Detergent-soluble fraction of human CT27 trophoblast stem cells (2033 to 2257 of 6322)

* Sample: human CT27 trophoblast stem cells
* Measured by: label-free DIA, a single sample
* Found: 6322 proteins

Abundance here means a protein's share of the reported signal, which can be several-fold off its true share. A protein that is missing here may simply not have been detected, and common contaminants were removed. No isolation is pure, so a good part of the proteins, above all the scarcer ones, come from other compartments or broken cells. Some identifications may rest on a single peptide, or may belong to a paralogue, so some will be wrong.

* NUMB, Protein numb homolog [74 ppm]
* CLTB, Clathrin light chain B [74 ppm]
* NDUFB4, NADH dehydrogenase [ubiquinone] 1 beta subcomplex subunit 4 [74 ppm]
* USP7, Ubiquitin carboxyl-terminal hydrolase 7 [74 ppm]
* ETF1, Eukaryotic peptide chain release factor subunit 1 [74 ppm]
* OPN1SW, Short-wave-sensitive opsin 1 [74 ppm]
* PREB, Guanine nucleotide-exchange factor SEC12 [74 ppm]
* SEMA6A, Semaphorin-6A [74 ppm]
* NHERF2, Na(+)/H(+) exchange regulatory cofactor NHE-RF2 [74 ppm]
* ASAH1, Acid ceramidase [74 ppm]
* SELENOS, Selenoprotein S [74 ppm]
* STAM, Signal transducing adapter molecule 1 [74 ppm]
* HUWE1, E3 ubiquitin-protein ligase HUWE1 [74 ppm]
* GOLGA5, Golgin subfamily A member 5 [74 ppm]
* TFB2M, Dimethyladenosine transferase 2, mitochondrial [74 ppm]
* LRRC57, Leucine-rich repeat-containing protein 57 [74 ppm]
* CAND1, Cullin-associated NEDD8-dissociated protein 1 [73 ppm]
* KPNA4, Importin subunit alpha-3 [73 ppm]
* CAMK2D, Calcium/calmodulin-dependent protein kinase type II subunit delta [73 ppm]
* NUP205, Nuclear pore complex protein Nup205 [73 ppm]
* NUP160, Nuclear pore complex protein Nup160 [73 ppm]
* UBAP2, Ubiquitin-associated protein 2 [73 ppm]
* MRPL34, Large ribosomal subunit protein bL34m [73 ppm]
* LSG1, Large subunit GTPase 1 homolog [73 ppm]
* GART, Trifunctional purine biosynthetic protein adenosine-3 [73 ppm]
* FYTTD1, UAP56-interacting factor [73 ppm]
* KLC1, Kinesin light chain 1 [73 ppm]
* RAB3B, Ras-related protein Rab-3B [73 ppm]
* FTH1, Ferritin heavy chain [73 ppm]
* NUP85, Nuclear pore complex protein Nup85 [73 ppm]
* ECPAS, Proteasome adapter and scaffold protein ECM29 [73 ppm]
* RBM12, RNA-binding protein 12 [73 ppm]
* ABCB6, ATP-binding cassette sub-family B member 6 [73 ppm]
* ATP2B2, Plasma membrane calcium-transporting ATPase 2 [72 ppm]
* PPP1R10, Serine/threonine-protein phosphatase 1 regulatory subunit 10 [72 ppm]
* RPA3, Replication protein A 14 kDa subunit [72 ppm]
* PRSS12, Neurotrypsin [72 ppm]
* TIMM29, Mitochondrial import inner membrane translocase subunit Tim29 [72 ppm]
* THOC5, THO complex subunit 5 [72 ppm]
* MSH2, DNA mismatch repair protein Msh2 [72 ppm]
* COPS3, COP9 signalosome complex subunit 3 [72 ppm]
* CBX1, Chromobox protein homolog 1 [72 ppm]
* PLAA, Phospholipase A-2-activating protein [72 ppm]
* UBQLN2, Ubiquilin-2 [72 ppm]
* MAD1L1, Mitotic spindle assembly checkpoint protein MAD1 [72 ppm]
* TMEM115, Transmembrane protein 115 [72 ppm]
* SNRPB, Small nuclear ribonucleoprotein-associated proteins B and B' [72 ppm]
* CHCHD1, Small ribosomal subunit protein mS37 [72 ppm]
* LTA4H, Leukotriene A-4 hydrolase [72 ppm]
* ICMT, Protein-S-isoprenylcysteine O-methyltransferase [72 ppm]
* FXN, Frataxin, mitochondrial [72 ppm]
* ISOC1, Isochorismatase domain-containing protein 1 [71 ppm]
* RBM42, RNA-binding protein 42 [71 ppm]
* GPRC5C, G-protein coupled receptor family C group 5 member C [71 ppm]
* ABI1, Abl interactor 1 [71 ppm]
* ESF1, ESF1 homolog [71 ppm]
* ATP6AP1, V-type proton ATPase subunit S1 [71 ppm]
* SRPK1, SRSF protein kinase 1 [71 ppm]
* HSD17B7, 3-keto-steroid reductase/17-beta-hydroxysteroid dehydrogenase 7 [71 ppm]
* ERLIN1, Erlin-1 [71 ppm]
* PSMB5, Proteasome subunit beta type-5 [71 ppm]
* UGDH, UDP-glucose 6-dehydrogenase [71 ppm]
* VTI1B, Vesicle transport through interaction with t-SNAREs homolog 1B [71 ppm]
* SREK1, Splicing regulatory glutamine/lysine-rich protein 1 [71 ppm]
* FAM241B, Protein FAM241B [71 ppm]
* ABAT, 4-aminobutyrate aminotransferase, mitochondrial [71 ppm]
* ARFIP1, Arfaptin-1 [71 ppm]
* GPATCH4, G patch domain-containing protein 4 [71 ppm]
* PMM2, Phosphomannomutase 2 [71 ppm]
* PHF5A, PHD finger-like domain-containing protein 5A [71 ppm]
* H1-1, Histone H1.1 [71 ppm]
* DLG1, Disks large homolog 1 [71 ppm]
* ERLEC1, Endoplasmic reticulum lectin 1 [70 ppm]
* POLR1A, DNA-directed RNA polymerase I subunit RPA1 [70 ppm]
* FADS1, Acyl-CoA (8-3)-desaturase [70 ppm]
* CEBPZ, CCAAT/enhancer-binding protein zeta [70 ppm]
* MRPL55, Large ribosomal subunit protein mL55 [70 ppm]
* ITSN1, Intersectin-1 [70 ppm]
* TNKS1BP1, 182 kDa tankyrase-1-binding protein [70 ppm]
* CDK11B, Cyclin-dependent kinase 11B [70 ppm]
* CUSTOS, Protein CUSTOS [70 ppm]
* EHHADH, Peroxisomal bifunctional enzyme [70 ppm]
* PDLIM2, PDZ and LIM domain protein 2 [70 ppm]
* GTF3C2, General transcription factor 3C polypeptide 2 [70 ppm]
* TBL2, Transducin beta-like protein 2 [70 ppm]
* ISCU, Iron-sulfur cluster assembly enzyme ISCU [70 ppm]
* NOMO3/NOMO2, BOS complex subunit NOMO3 [70 ppm]
* COPS4, COP9 signalosome complex subunit 4 [70 ppm]
* MGAT1, Alpha-1,3-mannosyl-glycoprotein 2-beta-N-acetylglucosaminyltransferase [70 ppm]
* SNAPIN, SNARE-associated protein Snapin [69 ppm]
* RAB23, Ras-related protein Rab-23 [69 ppm]
* RDH14, Retinol dehydrogenase 14 [69 ppm]
* MTAP, S-methyl-5'-thioadenosine phosphorylase [69 ppm]
* MRPL53, Large ribosomal subunit protein mL53 [69 ppm]
* LARS2, Leucine--tRNA ligase, mitochondrial [69 ppm]
* ZRANB2, Zinc finger Ran-binding domain-containing protein 2 [69 ppm]
* DAAM1, Disheveled-associated activator of morphogenesis 1 [69 ppm]
* SCRN1, Secernin-1 [69 ppm]
* GRWD1, Glutamate-rich WD repeat-containing protein 1 [69 ppm]
* MPDZ, Multiple PDZ domain protein [69 ppm]
* TMEM30A, Cell cycle control protein 50A [69 ppm]
* DENR, Density-regulated protein [69 ppm]
* TBCB, Tubulin-folding cofactor B [69 ppm]
* SLC25A22, Mitochondrial glutamate carrier 1 [69 ppm]
* DHODH, Dihydroorotate dehydrogenase (quinone), mitochondrial [69 ppm]
* STRBP, Spermatid perinuclear RNA-binding protein [69 ppm]
* SNRPG, Small nuclear ribonucleoprotein G [69 ppm]
* CAPN2, Calpain-2 catalytic subunit [69 ppm]
* PSMA3, Proteasome subunit alpha type-3 [69 ppm]
* PES1, Pescadillo homolog [68 ppm]
* WDR18, WD repeat-containing protein 18 [68 ppm]
* NDUFB7, NADH dehydrogenase [ubiquinone] 1 beta subcomplex subunit 7 [68 ppm]
* NELFA, Negative elongation factor A [68 ppm]
* MAGOH/MAGOHB, Protein mago nashi homolog [68 ppm]
* PNPLA6, Patatin-like phospholipase domain-containing protein 6 [68 ppm]
* MAGEB2, Melanoma-associated antigen B2 [68 ppm]
* OSBP, Oxysterol-binding protein 1 [68 ppm]
* PIN1, Peptidyl-prolyl cis-trans isomerase NIMA-interacting 1 [68 ppm]
* RHOT2, Mitochondrial Rho GTPase 2 [68 ppm]
* FXR2, RNA-binding protein FXR2 [68 ppm]
* POP5, Ribonuclease P/MRP protein subunit POP5 [68 ppm]
* EMC3, ER membrane protein complex subunit 3 [68 ppm]
* GJA5, Gap junction alpha-5 protein [68 ppm]
* TMSB10, Thymosin beta-10 [68 ppm]
* LYRM7, Complex III assembly factor LYRM7 [68 ppm]
* SRI, Sorcin [68 ppm]
* SMARCA4, SWI/SNF-related matrix-associated actin-dependent regulator of chromatin subfamily A member 4 [68 ppm]
* NIT2, Omega-amidase NIT2 [68 ppm]
* SPECC1, Cytospin-B [67 ppm]
* ESRP1, Epithelial splicing regulatory protein 1 [67 ppm]
* SELENOT, Thioredoxin reductase-like selenoprotein T [67 ppm]
* STX18, Syntaxin-18 [67 ppm]
* DNAJC15, DnaJ homolog subfamily C member 15 [67 ppm]
* DBNL, Drebrin-like protein [67 ppm]
* IWS1, Protein IWS1 homolog [67 ppm]
* TRAM1, Translocating chain-associated membrane protein 1 [67 ppm]
* MACROH2A1, Core histone macro-H2A.1 [67 ppm]
* MAN1A2, Mannosyl-oligosaccharide 1,2-alpha-mannosidase IB [67 ppm]
* PGM1, Phosphoglucomutase-1 [67 ppm]
* ABHD12, Lysophosphatidylserine lipase ABHD12 [67 ppm]
* PI4KA, Phosphatidylinositol 4-kinase alpha [67 ppm]
* TIMM17A, Mitochondrial import inner membrane translocase subunit Tim17-A [67 ppm]
* EXOSC8, Exosome complex component RRP43 [67 ppm]
* RAB27A, Ras-related protein Rab-27A [67 ppm]
* RPL37A, Large ribosomal subunit protein eL43 [66 ppm]
* ATAD1, Outer mitochondrial transmembrane helix translocase [66 ppm]
* AARS2, Alanine--tRNA ligase, mitochondrial [66 ppm]
* DDX54, ATP-dependent RNA helicase DDX54 [66 ppm]
* SCAF8, SR-related and CTD-associated factor 8 [66 ppm]
* SUPT5H, Transcription elongation factor SPT5 [66 ppm]
* IKBIP, Inhibitor of nuclear factor kappa-B kinase-interacting protein [66 ppm]
* AHCTF1, Protein ELYS [66 ppm]
* ATP6V1H, V-type proton ATPase subunit H [66 ppm]
* ATP5MK, ATP synthase F(0) complex subunit k, mitochondrial [66 ppm]
* SH3BP4, SH3 domain-binding protein 4 [66 ppm]
* LYPD3, Ly6/PLAUR domain-containing protein 3 [66 ppm]
* REEP6, Receptor expression-enhancing protein 6 [66 ppm]
* CSNK2A2, Casein kinase II subunit alpha' [66 ppm]
* PEX3, Peroxisomal biogenesis factor 3 [66 ppm]
* GTPBP3, 5-taurinomethyluridine-[tRNA] synthase subunit GTPB3, mitochondrial [66 ppm]
* TXNDC17, Thioredoxin domain-containing protein 17 [66 ppm]
* CBS, Cystathionine beta-synthase [66 ppm]
* CLNS1A, Methylosome subunit pICln [65 ppm]
* CEBPB, CCAAT/enhancer-binding protein beta [65 ppm]
* CIAO2B, Cytosolic iron-sulfur assembly component 2B [65 ppm]
* SS18, Protein SSXT [65 ppm]
* PCNP, PEST proteolytic signal-containing nuclear protein [65 ppm]
* EFNB2, Ephrin-B2 [65 ppm]
* SEL1L, Protein sel-1 homolog 1 [65 ppm]
* SMS, Spermine synthase [65 ppm]
* PAFAH1B3, Platelet-activating factor acetylhydrolase IB subunit alpha1 [65 ppm]
* ATP6V1C1, V-type proton ATPase subunit C 1 [65 ppm]
* KCTD12, BTB/POZ domain-containing protein KCTD12 [65 ppm]
* SCAMP4, Secretory carrier-associated membrane protein 4 [65 ppm]
* PPP4R2, Serine/threonine-protein phosphatase 4 regulatory subunit 2 [65 ppm]
* CIAPIN1, Anamorsin [65 ppm]
* VRK2, Serine/threonine-protein kinase VRK2 [65 ppm]
* RAVER1, Ribonucleoprotein PTB-binding 1 [65 ppm]
* EFNB1, Ephrin-B1 [65 ppm]
* CYP20A1, Cytochrome P450 20A1 [65 ppm]
* PCYT1A, Choline-phosphate cytidylyltransferase A [65 ppm]
* MAK16, Protein MAK16 homolog [65 ppm]
* FAR1, Fatty acyl-CoA reductase 1 [65 ppm]
* SLC33A1, Acetyl-coenzyme A transporter 1 [65 ppm]
* GALNT7, N-acetylgalactosaminyltransferase 7 [65 ppm]
* COPE, Coatomer subunit epsilon [65 ppm]
* RBM10, RNA-binding protein 10 [65 ppm]
* POLR2E, DNA-directed RNA polymerases I, II, and III subunit RPABC1 [65 ppm]
* STMN2, Stathmin-2 [64 ppm]
* RRP1, Ribosomal RNA processing protein 1 homolog A [64 ppm]
* TOMM34, Mitochondrial import receptor subunit TOM34 [64 ppm]
* SLC35A2, UDP-galactose translocator [64 ppm]
* ATP6V0C, V-type proton ATPase 16 kDa proteolipid subunit c [64 ppm]
* APLP2, Amyloid beta precursor like protein 2 [64 ppm]
* PRPF38A, Pre-mRNA-splicing factor 38A [64 ppm]
* RAD21, Double-strand-break repair protein rad21 homolog [64 ppm]
* PRPS1, Ribose-phosphate pyrophosphokinase 1 [64 ppm]
* CNOT2, CCR4-NOT transcription complex subunit 2 [64 ppm]
* CIRBP, Cold-inducible RNA-binding protein [64 ppm]
* ADD1, Alpha-adducin [64 ppm]
* GOSR1, Golgi SNAP receptor complex member 1 [64 ppm]
* NDUFAF3, NADH dehydrogenase [ubiquinone] 1 alpha subcomplex assembly factor 3 [64 ppm]
* DBT, Lipoamide acyltransferase component of branched-chain alpha-keto acid dehydrogenase complex, mitochondrial [64 ppm]
* SLC38A2, Sodium-coupled neutral amino acid symporter 2 [64 ppm]
* SYNGR2, Synaptogyrin-2 [64 ppm]
* NCBP1, Nuclear cap-binding protein subunit 1 [64 ppm]
* MYG1, MYG1 exonuclease [64 ppm]
* RBM8A, RNA-binding protein 8A [64 ppm]
* NOL7, U3 small nucleolar RNA-associated protein NOL7 [64 ppm]
* APRT, Adenine phosphoribosyltransferase [64 ppm]
* NFS1, Cysteine desulfurase [64 ppm]
* DCTN3, Dynactin subunit 3 [64 ppm]
* ESD, S-formylglutathione hydrolase [64 ppm]
* PDCD10, Programmed cell death protein 10 [63 ppm]
* TMEM9, Proton-transporting V-type ATPase complex assembly regulator TMEM9 [63 ppm]
* MRPL2, Large ribosomal subunit protein uL2m [63 ppm]
* HOOK3, Protein Hook homolog 3 [63 ppm]
* RAB12, Ras-related protein Rab-12 [63 ppm]
* LUC7L3, Luc7-like protein 3 [63 ppm]
* MRPL22, Large ribosomal subunit protein uL22m [63 ppm]
* CNPY3, Protein canopy homolog 3 [63 ppm]
* RFC3, Replication factor C subunit 3 [63 ppm]
* TIMM23, Mitochondrial import inner membrane translocase subunit Tim23 [63 ppm]
* COL4A2, Collagen alpha-2(IV) chain [63 ppm]
* AKR7A2, Aflatoxin B1 aldehyde reductase member 2 [63 ppm]